H1fx, H1.10 linker histone in Rattus norvegicus [D3ZIX4]

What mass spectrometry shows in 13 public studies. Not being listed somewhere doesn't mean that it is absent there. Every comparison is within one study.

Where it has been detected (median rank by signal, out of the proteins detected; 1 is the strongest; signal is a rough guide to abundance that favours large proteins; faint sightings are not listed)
R28 cells  #400 of 4200 (1 study)
thymus  #460 of 3800 (1 study)
skin  #290 of 780 (1 study)
heart primordium  #1000 of 7200 (1 study)
primitive heart tube  #1800 of 7100 (1 study)
oligodendrocyte precursor cells  #1400 of 3400 (1 study)
neurointermediate lobe of pituitary  #2500 of 7400 (2 studies, 2000 to 3000)
heart  #2400 of 6700 (1 study)
Sertoli cells  #2000 of 4400 (1 study)
spermatids  #2000 of 4200 (1 study)
cardiomyocytes  #2300 of 5500 (1 study)
spermatocytes  #2200 of 4300 (1 study)
heart left ventricle  #2200 of 3300 (1 study)
right ventricle  #3700 of 5300 (1 study)
right atrium  #4000 of 5700 (1 study)

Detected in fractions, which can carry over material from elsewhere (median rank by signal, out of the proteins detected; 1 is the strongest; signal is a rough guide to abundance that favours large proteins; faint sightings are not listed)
L6 myoblasts, membranes  #1700 of 6200 (1 study)

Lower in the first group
1 day of differentiation vs undifferentiated myoblasts [membrane-enriched fraction of rat L6 myoblast cell line differentiated into myotubes]: 1.5× (n=3)
3 days of differentiation vs undifferentiated myoblasts [membrane-enriched fraction of rat L6 myoblast cell line differentiated into myotubes]: 2.3× (n=3)
7-day myotubes vs undifferentiated myoblasts [membrane-enriched fraction of rat L6 myoblast cell line differentiated into myotubes]: 2× (n=3)